LRX4 Leucine-rich repeat extensin-like protein 4 in Arabidopsis thaliana

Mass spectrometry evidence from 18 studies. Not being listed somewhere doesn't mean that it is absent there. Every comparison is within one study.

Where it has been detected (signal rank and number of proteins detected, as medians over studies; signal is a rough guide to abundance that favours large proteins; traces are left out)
- cell suspension culture	rank 410 of 4800 (1 study)
- whole plant	rank 2000 of 4700 (4 studies, 990 to 3300)
- seedling	rank 2100 of 4700 (4 studies, 2000 to 2700)
- seed	rank 2700 of 7800 (1 study)
- root	rank 3600 of 7600 (3 studies, 2800 to 4000)
- cultured cells	rank 3200 of 5100 (2 studies, 2200 to 4100)
- shoot	rank 3900 of 6100 (2 studies, 3900 to 4000)

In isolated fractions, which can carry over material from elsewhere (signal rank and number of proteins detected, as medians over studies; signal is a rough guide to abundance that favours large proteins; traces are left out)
- leaf, cell wall	rank 340 of 2300 (1 study)

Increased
- lincomycin vs untreated, in Col-0, in 6-day-old Arabidopsis thaliana Col-0 seedlings: 1.7x (n=3)

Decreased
- pNHP1 line vs wild type, in leaves of 28-day-old Arabidopsis thaliana plants: 1.7x (n=3)
- pNHP2 line vs wild type, in leaves of 28-day-old Arabidopsis thaliana plants: 1.6x (n=3)
- carbon starvation vs control with carbon, in atg8 nine-gene mutant, in Arabidopsis thaliana plants: 1.5x (n=4)

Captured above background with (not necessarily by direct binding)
- AtGRP7 RNA bait pull-down vs empty beads, in AtGRP7 RNA-bait pull-downs from nuclear protein extract of Arabidopsis thaliana seedlings vs empty-bead pull-downs from nuclear protein extract of Arabidopsis thaliana seedlings: 2.6x (n=4)